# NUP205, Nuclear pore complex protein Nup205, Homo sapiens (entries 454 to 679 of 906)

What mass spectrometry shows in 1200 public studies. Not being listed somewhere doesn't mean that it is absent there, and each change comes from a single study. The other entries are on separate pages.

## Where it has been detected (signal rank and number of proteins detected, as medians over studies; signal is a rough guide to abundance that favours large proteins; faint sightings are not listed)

  Kasumi-1 cells	#1300 of 4500 (3 studies, 720 to 1400)
  T47D cells	#1300 of 4200 (8 studies, middle half 770 to 1700)
  MCF-7 cells	#1400 of 4800 (28 studies, middle half 740 to 2000)
  KMS-34 cells	#1300 of 4700 (1 study)
  low-density neutrophils	#1100 of 3200 (1 study)
  H460 cells	#1400 of 4800 (2 studies, 1200 to 1500)
  BT-20 cells	#1500 of 6000 (2 studies, 490 to 2600)
  telencephalic organoids	#1500 of 5900 (1 study)
  pericytes (Homo sapiens with Severe acute respiratory syndrome coronavirus 2)	#1600 of 6500 (1 study)
  ERα-CALUX cells	#1400 of 4700 (1 study)
  NCI-H292 cells	#900 of 2000 (1 study)
  umbilical vein endothelial cells	#1500 of 5600 (4 studies, 50 to 1700)
  pelvis bone marrow	#1500 of 5500 (1 study)
  A431 cells	#1800 of 7900 (3 studies, 1500 to 2900)
  NBL-S cells	#1300 of 3900 (1 study)
  NIH:OVCAR-3 cells	#1400 of 4900 (1 study)
  neural stem cell spheroids	#1000 of 2600 (1 study)
  NUGC cells	#970 of 2200 (1 study)
  DLD-1 cells	#1300 of 3800 (9 studies, middle half 1100 to 1400)
  T cells	#1200 of 3700 (7 studies, 190 to 2100)
  induced regulatory T cells	#1200 of 3500 (1 study)
  SK-OV-3 cells	#1400 of 4800 (3 studies, 1200 to 2000)
  vertebra bone marrow	#1500 of 5400 (1 study)
  THP-1 macrophages	#1400 of 4800 (8 studies, middle half 1200 to 1700)
  iPSC-derived cortical neurons	#1500 of 5500 (2 studies, 1300 to 1800)
  JHOC-5 cells	#1700 of 6900 (2 studies)
  DAOY cells	#1600 of 5900 (2 studies, 1400 to 1900)
  lung	#1600 of 5800 (5 studies, 800 to 2700)
  A549 cells (Homo sapiens with Severe acute respiratory syndrome coronavirus 2)	#1300 of 4100 (4 studies, 880 to 1900)
  UMRC-2 cells	#1000 of 2400 (1 study)
  iPSC-derived astrocytes	#1700 of 6800 (4 studies, 640 to 3100)
  cardiac organoids	#1500 of 5200 (2 studies, 1000 to 2000)
  iPSC-derived macrophages	#1500 of 5300 (3 studies, 930 to 2300)
  nasal epithelium ALI culture (Homo sapiens with Severe acute respiratory syndrome coronavirus 2)	#1400 of 4300 (1 study)
  SK-BR-3 cells	#1600 of 5600 (3 studies, 210 to 3000)
  monocytes (Homo sapiens with Zika virus)	#1100 of 2800 (1 study)
  SUIT-2 cells	#1000 of 2300 (2 studies)
  skin mast cells	#1200 of 2900 (1 study)
  PC-3 and PC-3M cells	#1100 of 2600 (1 study)
  RPMI-8226 cells	#1700 of 6200 (2 studies, 1500 to 1900)
  CHLA-266 cells	#1100 of 2700 (1 study)
  trophectoderm stem cells	#1200 of 3000 (1 study)
  adipose tissue mast cells	#1200 of 3000 (1 study)
  RPTEC/TERT1 cells	#1200 of 3300 (2 studies, 1200 to 1300)
  nasal epithelium ALI culture	#1400 of 4300 (1 study)
  LPS141 cells	#1800 of 6600 (1 study)
  SNU-387 cells	#1700 of 6300 (2 studies, 250 to 3200)
  endothelial colony forming cells	#2000 of 8300 (1 study)
  dermal fibroblasts	#1700 of 5800 (7 studies, 260 to 3200)
  iPSC-derived cardiomyocyte differentiation culture	#1500 of 4400 (1 study)
  esophagus	#1500 of 4600 (4 studies, 880 to 1800)
  AML cells	#1700 of 5800 (4 studies, 160 to 4500)
  retina	#1400 of 4100 (2 studies)
  ventricular zone	#1100 of 2600 (1 study)
  H1299 cells	#1900 of 7300 (3 studies, 1600 to 2100)
  mobilized peripheral blood CD34+ cells	#2000 of 8300 (1 study)
  RMG-1 cells	#1100 of 2500 (1 study)
  pluripotent stem cell-derived neurons	#1400 of 4100 (1 study)
  skin-derived mast cells	#1500 of 4100 (1 study)
  CaOV3 cells	#1600 of 5000 (1 study)
  RCC4 cells	#1800 of 6300 (1 study)
  iPSC-derived neurons	#1900 of 6800 (6 studies, 790 to 3500)
  tumor	#1800 of 6200 (1 study)
  right atrial appendage	#1400 of 3900 (1 study)
  bronchial epithelial cells	#1400 of 3700 (3 studies, 1100 to 1700)
  HCT-15 cells	#1700 of 5400 (1 study)
  MUTZ-3 cells	#1500 of 4200 (1 study)
  stem cell-derived cardiomyocyte aggregates	#1500 of 4000 (1 study)
  HSC-6 cells	#1300 of 3200 (1 study)
  AGS cells	#1700 of 5300 (3 studies, 1600 to 1800)
  AsPC-1 cells	#1500 of 4000 (3 studies, 720 to 2200)
  SK-N-SH cells	#1400 of 3300 (1 study)
  KGN cells	#1500 of 4100 (3 studies, 1000 to 2600)
  embryo	#820 of 1200 (1 study)
  cortical plate	#1200 of 2600 (1 study)
  A375R cells	#1800 of 5600 (1 study)
  granulosa cells	#1500 of 4000 (4 studies, 1100 to 1800)
  BPH1 cells	#960 of 1600 (1 study)
  skull bone marrow	#1600 of 4300 (1 study)
  Ramos cells	#1600 of 4500 (5 studies, 100 to 2700)
  pelvis	#1800 of 5400 (1 study)
  neuroepithelial stem cells	#1400 of 3200 (1 study)
  lung adenocarcinoma cells	#2100 of 7100 (2 studies, 500 to 3600)
  SUIT-2.028 cells	#1000 of 1700 (1 study)
  pancreas	#1700 of 4500 (5 studies, 1300 to 1900)
  brain	#1900 of 5700 (2 studies, 1700 to 2000)
  NCH82 cells	#1300 of 2600 (1 study)
  pancreatic islets	#1900 of 5800 (2 studies, 890 to 2900)
  NCI-H2030 cells	#1900 of 5600 (2 studies, 1800 to 1900)
  epidermal keratinocytes	#1400 of 3400 (2 studies, 880 to 2000)
  pancreatic β-like cell spheroids	#1200 of 2400 (1 study)
  differentiated neurons	#1400 of 3200 (1 study)
  RD cells (Homo sapiens with Enterovirus A71)	#1300 of 2600 (1 study)
  Hs 766T cells	#1200 of 2400 (2 studies, 1100 to 1300)
  HFF-1 cells	#1800 of 5400 (3 studies, 1000 to 2200)
  NCI-H1650 cells	#1400 of 3300 (1 study)
  leukemic stem/progenitor cells	#2200 of 7800 (1 study)
  MM.1S cells	#1900 of 5600 (8 studies, middle half 1000 to 2100)
  breast cell lines	#1200 of 2300 (1 study)
  coronary artery endothelial cells	#1600 of 3900 (2 studies, 1500 to 1700)
  colorectal tumor	#1600 of 4000 (5 studies, 1300 to 2000)
  SK-N-SH cells (Homo sapiens with Japanese encephalitis virus)	#1400 of 3200 (1 study)
  MD55A3 cells	#2200 of 7700 (1 study)
  H1944 cells	#1300 of 2700 (1 study)
  C1R cells	#1200 of 2200 (1 study)
  SK-HEP-1 cells	#1500 of 3600 (1 study)
  colon goblet cells	#2100 of 6800 (1 study)
  Capan-2 cells	#1300 of 2400 (3 studies, 720 to 1500)
  colorectal adenoma	#1900 of 5200 (2 studies, 1300 to 2400)
  olfactory mucosa	#1500 of 3300 (1 study)
  SK-N-BE(2)-C cells	#1800 of 4700 (1 study)
  skeletal muscle myotubes	#1500 of 3400 (2 studies, 1300 to 1700)
  SK-N-SH cells (Homo sapiens with West Nile virus)	#1500 of 3200 (1 study)
  H1688 cells	#1200 of 2200 (1 study)
  internal thoracic artery endothelial cells	#1400 of 3000 (1 study)
  skin fibroblasts	#1700 of 4300 (6 studies, 910 to 4300)
  macrophages	#1600 of 3600 (2 studies, 1200 to 2000)
  neutrophils	#1500 of 3200 (3 studies, 1000 to 2500)
  bile duct	#1800 of 4600 (1 study)
  limbal epithelial stem cells	#1700 of 4100 (1 study)
  lung tumor	#1800 of 4700 (5 studies, 700 to 3000)
  bone marrow mesenchymal stromal cells	#1800 of 4800 (2 studies, 1500 to 2200)
  skeletal muscle fibers	#1400 of 2800 (2 studies, 1400 to 1500)
  LX-2 cells	#2300 of 7300 (2 studies, 1400 to 3100)
  HEL cells	#2000 of 5500 (1 study)
  meibomian gland carcinoma cells	#1600 of 3800 (1 study)
  myoblasts	#1200 of 2000 (1 study)
  pancreatic tumor epithelium	#1500 of 3200 (1 study)
  breast	#2200 of 6600 (2 studies, 1700 to 2700)
  adrenal gland	#2200 of 6900 (2 studies, 1700 to 2800)
  neurons	#2100 of 5800 (1 study)
  B-ALL cells	#1200 of 1800 (1 study)
  SCC-25 cells	#1500 of 3300 (1 study)
  HPDE cells	#1400 of 2500 (1 study)
  Mast97 cells	#2500 of 8700 (1 study)
  Purkinje cells	#1600 of 3400 (1 study)
  perirhinal cortex	#1900 of 4900 (1 study)
  AC16 cells (Homo sapiens with Severe acute respiratory syndrome coronavirus 2)	#1800 of 4400 (1 study)
  BT40 cells	#1900 of 4600 (1 study)
  articular chondrocytes	#2300 of 7200 (1 study)
  MAST109 cells	#2600 of 8700 (1 study)
  hematopoietic stem cells	#1600 of 3500 (1 study)
  white matter	#2300 of 6900 (1 study)
  intestinal organoid monolayers (Homo sapiens with microbial community)	#2200 of 6300 (1 study)
  A549-ACE2 cells (Homo sapiens with Severe acute respiratory syndrome-related coronavirus)	#2100 of 5700 (1 study)
  double-positive cells	#2100 of 5800 (1 study)
  epithelial cells	#1500 of 2900 (1 study)
  chronic lymphocytic leukemia cells	#1700 of 3800 (3 studies, 1100 to 1800)
  hepatocytes	#1900 of 4600 (4 studies, 1500 to 2300)
  adipose-derived stem cells	#1600 of 3100 (1 study)
  skeletal muscle	#1900 of 4600 (2 studies, 980 to 2900)
  BT12 cells	#1400 of 2400 (1 study)
  lung microvascular endothelial cells	#1900 of 4600 (1 study)
  exocrine pancreas	#2200 of 5800 (2 studies, 1600 to 2800)
  breast tumor	#1900 of 4400 (6 studies, 1000 to 3000)
  mammary epithelial and breast cancer cell lines	#1900 of 4300 (1 study)
  HK-2 cells (Homo sapiens with Severe acute respiratory syndrome coronavirus 2)	#1900 of 4300 (1 study)
  jejunal enteroids	#2400 of 6700 (1 study)
  SK-N-SH cells (Homo sapiens with Severe acute respiratory syndrome coronavirus 2)	#2000 of 4600 (1 study)
  cortical neurons	#1400 of 2200 (1 study)
  amniotic fluid cells	#1500 of 2700 (1 study)
  KCNR cells	#2700 of 8700 (1 study)
  prefrontal cortex	#2700 of 8500 (1 study)
  imBMEP-A cells	#1700 of 3500 (1 study)
  THP-1 cells (Homo sapiens with Mycobacterium marinum)	#1600 of 3100 (1 study)
  H1975 cells	#1600 of 3000 (1 study)
  HFF-1 cells (Homo sapiens with Monkeypox virus)	#1600 of 3000 (1 study)
  786-O cells	#1400 of 2200 (1 study)
  LNCaP-abl cells	#1300 of 1900 (1 study)
  aortic smooth muscle cells	#2200 of 5300 (1 study)
  OMM2.5 cells	#1700 of 3400 (1 study)
  anterior lens capsule	#2200 of 5500 (1 study)
  LGG275 astrocytoma cells	#2200 of 5300 (1 study)
  myotubes	#1800 of 3500 (2 studies, 1200 to 2400)
  vertebra	#2300 of 5700 (1 study)
  intermediate monocytes	#1900 of 4100 (1 study)
  HEK293A cells	#2000 of 4400 (1 study)
  BeWo b30 cells	#1900 of 4000 (1 study)
  teratoma	#1800 of 3400 (1 study)
  iPSC-derived dopaminergic neurons	#2900 of 8800 (1 study)
  synovial fibroblasts	#2400 of 6000 (1 study)
  colon mucosa	#2000 of 4200 (3 studies, 1500 to 2200)
  kidney tubules	#2200 of 5000 (1 study)
  umbilical cord blood	#1500 of 2200 (1 study)
  cardiac microtissue	#1800 of 3300 (1 study)
  epidermis	#1600 of 2600 (1 study)
  HFF cells infected with parasites (Toxoplasma gondii with Homo sapiens)	#2000 of 4000 (1 study)
  honeycomb cyst airway	#1900 of 3500 (1 study)
  EBC-1 cells	#2600 of 7100 (1 study)
  small airway	#1600 of 2600 (1 study)
  tonsil	#2200 of 5000 (1 study)
  C3A cells	#1900 of 3400 (1 study)
  hESC-derived organoids	#2700 of 7200 (1 study)
  BJ fibroblasts	#1600 of 2500 (1 study)
  colon cancer cells	#2500 of 6100 (1 study)
  keratinocytes	#2000 of 4100 (6 studies, 920 to 2600)
  skin	#2000 of 3700 (7 studies, 1100 to 3300)
  CA1 region of hippocampus	#2300 of 5300 (1 study)
  kidney	#2000 of 3900 (5 studies, 1400 to 2500)
  dental pulp stem cells	#2100 of 4400 (1 study)
  intrahepatic cholangiocarcinoma cell lines	#1700 of 2700 (1 study)
  iris	#1700 of 2800 (1 study)
  HGEK-16 gingival keratinocytes	#1800 of 3100 (1 study)
  melanoma	#2800 of 7300 (3 studies, 890 to 2900)
  HGEK-16 gingival keratinocytes (Homo sapiens with Aggregatibacter actinomycetemcomitans)	#1900 of 3300 (1 study)
  colon	#2200 of 4400 (4 studies, 1500 to 2700)
  IMR-90 cells	#2800 of 7500 (1 study)
  HGEK-16 gingival keratinocytes (Homo sapiens with Aggregatibacter aphrophilus)	#1900 of 3300 (1 study)
  dermis	#1600 of 2500 (2 studies, 1500 to 1800)
  olfactory neuroepithelial cells	#1800 of 2900 (1 study)
  head and neck squamous cell carcinoma tumor	#3200 of 9200 (1 study)
  skull	#2200 of 4200 (2 studies)
  paraganglioma	#2000 of 3500 (1 study)
  pheochromocytoma cells	#2000 of 3600 (1 study)
  choroid plexus organoids	#2700 of 6300 (1 study)
  WM-266-4 cells	#1700 of 2500 (1 study)
  intestine	#1700 of 2600 (1 study)
  brainstem organoids	#1900 of 3000 (1 study)
  hippocampus	#2500 of 5300 (1 study)
  hepatocyte spheroids	#2100 of 3700 (1 study)
  Huh-7 Lunet cells	#1800 of 2700 (1 study)
  frontal lobe	#1900 of 3000 (1 study)
  EGI-1 cells	#2600 of 5800 (1 study)
  heart left ventricle	#2500 of 5500 (3 studies, 890 to 3400)
  bone marrow mesenchymal progenitor cells	#2000 of 3500 (1 study)
  oral squamous cell carcinoma	#2300 of 4600 (1 study)